# PF3D7_1205200 – HAD domain ookinete protein, putative, Plasmodium falciparum

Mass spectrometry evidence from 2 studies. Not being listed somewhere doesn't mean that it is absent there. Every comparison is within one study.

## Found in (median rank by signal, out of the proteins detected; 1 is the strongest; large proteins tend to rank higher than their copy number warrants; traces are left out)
gametocytes: #1500 of 4300 (1 study)
cultured cells: #2400 of 3700 (1 study)

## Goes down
GD1 knockout vs wild type, day 3 — Plasmodium falciparum gametocytes in cultured human red blood cells — 2.4-fold (n=5)